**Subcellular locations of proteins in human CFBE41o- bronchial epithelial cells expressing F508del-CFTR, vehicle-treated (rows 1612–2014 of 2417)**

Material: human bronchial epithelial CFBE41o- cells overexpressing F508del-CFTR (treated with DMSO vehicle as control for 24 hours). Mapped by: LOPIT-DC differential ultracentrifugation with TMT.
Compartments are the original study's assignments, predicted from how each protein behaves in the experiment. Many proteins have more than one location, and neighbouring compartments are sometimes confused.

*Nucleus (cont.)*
gene,note
MED29,
MED4,
MED8,
MEPCE,
METTL13,
METTL16,
MFAP1,
MID1,UniProt's location: cytoplasm and cytoskeleton
MIF4GD,
MINK1,UniProt's location: cytoplasm and postsynaptic density
MIS12,
MLH1,
MLST8,UniProt's location: lysosome and cytoplasm
MNAT1,
MORF4L1,
MPHOSPH10,
MPHOSPH6,
MRTFB,
MRTO4,
MTCL2,UniProt's location: cytoplasm and cytoskeleton
MTM1,UniProt's location: cytoplasm and cell membrane
MTMR12,UniProt's location: cytoplasm and sarcoplasmic reticulum
MTMR6,UniProt's location: cytoplasm and endoplasmic reticulum
MTMR9,UniProt's location: cytoplasm and cell projection
MTOR,
MTREX,
MVK,
MYBBP1A,
MYO5B,UniProt's location: cytoplasm
MYO9B,
NAT10,
NCAPD3,
NCAPG2,
NCAPH,
NCBP1,
NCBP2,
NCKAP1,UniProt's location: cell membrane and cell projection
NCOR1,
NCOR2,
NDC80,
NECAP2,UniProt's location: cytoplasmic vesicle and clathrin-coated vesicle membrane
NEK1,
NELFA,
NELFB,
NELFCD,
NELFE,
NEPRO,
NHEJ1,
NHP2,
NHSL1,
NIFK,
NKAP,
NKRF,
NKTR,UniProt's location: cell membrane
NLE1,
NMD3,
NME7,
NOC2L,
NOC3L,
NOC4L,
NOL10,
NOL11,
NOL6,
NOL7,
NOL9,
NONO,
NOP14,
NOP16,
NOP2,
NOP53,
NOP56,
NOP58,
NOP9,
NOSIP,
NSA2,
NSRP1,
NSUN5,
NUDT16L1,
NUDT21,
NUF2,
NUMBL,
NUP188,
NUP214,
NUP88,
NVL,
NXF1,
NXT1,
OGT,
OTUD4,
PABPN1,
PACS1,UniProt's location: Golgi
PAK1IP1,
PALLD,UniProt's location: cytoplasm and cytoskeleton
PAPD5,
PARD3,
PARG,
PATL1,
PAXBP1,
PCF11,
PCID2,
PCIF1,
PDCD11,
PDE4DIP,UniProt's location: Golgi and cytoplasm
PDS5A,
PELP1,
PES1,
PFKL,UniProt's location: cytoplasm
PFKM,UniProt's location: cytoplasm
PHF5A,
PHF6,
PHLDB1,
PHLDB2,UniProt's location: cytoplasm and cell cortex
PIK3C2B,
PIK3C3,
PIK3R2,
PIK3R4,UniProt's location: late endosome and cytoplasmic vesicle
PIKFYVE,UniProt's location: endosome membrane and early endosome membrane
PKP3,
PLCB3,
PLEKHA2,
PLK1,
PLRG1,
PNN,
POLDIP3,
POLR1A,
POLR1E,
POLR1G,
POLR2E,
POP1,
PPAN-P2RY11,
PPFIA1,UniProt's location: cytoplasm and cell cortex
PPFIBP1,UniProt's location: cytoplasm and cell cortex
PPIH,
PPIL4,
PPIP5K2,UniProt's location: cytoplasm and cytosol
PPP1CB,
PPP1R10,
PPWD1,
PRAG1,
PRCC,
PRIM1,
PRIM2,
PRKDC,
PRP4K,
PRPF19,
PRPF3,
PRPF31,
PRPF38A,
PRPF38B,
PRPF4,
PRPF40A,
PRPF6,
PRPF8,
PSPC1,
PTPN11,
PTPN14,
PTPN6,
PUM3,
PWP1,
PWP2,
R3HDM1,
RAD54B,
RAE1,
RAF1,
RALY,
RASAL2,
RASSF7,UniProt's location: cytoplasm and cytoskeleton
RB1,
RBBP6,
RBFOX2,
RBM10,
RBM12B,
RBM15,
RBM15B,
RBM17,
RBM19,
RBM22,
RBM23,
RBM25,
RBM26,
RBM27,
RBM28,
RBM33,
RBM39,
RBM4,
RBM5,
RBM6,
RBM8A,
RBMX,
RCC2,
RCL1,
RECQL,
RFC2,
RFC3,
RFC4,
RFC5,
RICTOR,UniProt's location: cell membrane and endoplasmic reticulum
RIOX2,
RNASEL,UniProt's location: cytoplasm and mitochondrion
RNF20,
RNF213,
RNF25,UniProt's location: cytoplasm
RNF40,
RNGTT,
RNPS1,
ROCK1,UniProt's location: cytoplasm and cytoskeleton
ROCK2,
RPF2,
RPL7L1,
RPP30,
RPP38,
RPP40,
RPRD2,
RPS6KA1,
RPS6KA4,
RPTOR,UniProt's location: lysosome and cytoplasm
RRP12,
RRP15,
RRP1B,
RRP7A,
RRP9,
RRS1,
RSBN1L,
RSRC1,
RSRC2,
RTCA,
RTKN,
SAFB,
SAFB2,
SAMD4A,UniProt's location: cytoplasm and cell projection
SAP18,
SART1,
SASS6,UniProt's location: cytoplasm and cytoskeleton
SBF1,UniProt's location: cytoplasm and perinuclear region
SCAF1,
SCAF4,
SCAF8,
SCAI,
SDAD1,
SENP3,
SETD2,
SETX,
SF3A1,
SF3A2,
SF3A3,
SF3B1,
SF3B2,
SF3B3,
SF3B4,
SF3B5,
SF3B6,
SFPQ,
SH3D19,
SH3RF1,UniProt's location: cytoplasm and perinuclear region
SHB,UniProt's location: cytoplasm and cell membrane
SHKBP1,
SHROOM3,UniProt's location: cell junction and adherens junction
SIPA1L3,UniProt's location: apical cell membrane
SKA1,
SKA3,
SKIC2,
SKIC3,
SKIC8,
SLFN11,
SLTM,
SLU7,
SMAD5,
SMARCAL1,
SMC6,
SMG1,
SMG8,
SMNDC1,
SMU1,
SNAPC1,
SNAPC4,
SNIP1,
SNRNP200,
SNRNP27,
SNRNP40,
SNRNP70,
SNRPA,
SNRPA1,
SNRPB,
SNRPB2,
SNRPD1,
SNRPD2,
SNRPD3,
SNRPE,
SNRPG,
SNW1,
SON,
SOS1,
SPAG5,
SPC24,
SPC25,
SPECC1L,UniProt's location: cytoplasm and cytoskeleton
SPICE1,UniProt's location: cytoplasm and cytoskeleton
SPIN1,
SPOUT1,
SREK1,
SRFBP1,UniProt's location: cytoplasm and perinuclear region
SRGAP2,
SRP14,UniProt's location: cytoplasm
SRP9,UniProt's location: cytoplasm
SRRM1,
SRSF1,
SRSF10,
SRSF11,
SRSF2,
SRSF4,
SRSF5,
SRSF6,
SRSF7,
SRSF9,
STARD13,UniProt's location: cytoplasm and membrane
STAT2,
STEEP1,
STRBP,UniProt's location: cytoplasm
SUGP2,
SURF6,
SVIL,UniProt's location: cell membrane and cytoplasm
SYMPK,
SYNJ2,UniProt's location: cytoplasm and cell membrane
TAF15,
TAF4,
TANC2,UniProt's location: cell projection and dendritic spine
TARDBP,
TBK1,UniProt's location: cytoplasm
TBL1XR1,
TBL3,
TCERG1,
TEX10,
TFIP11,
THOC1,
THOC2,
THOC6,
THYN1,
TJP2,
TLK2,
TNIP1,
TOX4,
TP53BP2,
TRA2A,
TRA2B,
TRAF3IP1,UniProt's location: cytoplasm and cytoskeleton
TRAPPC3,UniProt's location: Golgi and endoplasmic reticulum
TRAPPC9,UniProt's location: Golgi and endoplasmic reticulum
TRIM2,UniProt's location: cytoplasm
TRIM24,
TRIM25,
TRIM27,
TRIM28,
TRIM3,UniProt's location: cytoplasm and early endosome
TRIM33,
TRIM56,UniProt's location: cytoplasm
TRIP10,UniProt's location: cytoplasm and cytoskeleton
TRMT1L,
TRMT2A,UniProt's location: cytoplasm and cytosol
TSC1,UniProt's location: lysosome and cytoplasm
TSC2,UniProt's location: lysosome and cytoplasm
TSPYL1,
TTI1,UniProt's location: cytoplasm
TTI2,
TXNL4A,
U2SURP,
UIMC1,
UNC13D,UniProt's location: cytoplasm and membrane
UPF2,UniProt's location: cytoplasm and perinuclear region
UPF3B,
USP39,
USP43,
UTP14A,
UTP15,
UTP20,
UTP4,
UTP6,
VAC14,UniProt's location: endosome membrane and microsome membrane
WASF2,UniProt's location: cytoplasm and cytoskeleton
WDR11,
WDR12,
WDR3,
WDR36,
WDR37,
WDR43,
WDR46,
WDR5,
WDR74,
WDR75,
WDR82,
WDR89,
WTAP,
XAB2,
XRCC4,
XRCC5,
XRCC6,
XRN1,UniProt's location: cytoplasm
XRN2,
YJU2,
YLPM1,
YTHDC2,UniProt's location: cytoplasm and perinuclear region
ZBTB21,
ZC3H14,
ZC3H4,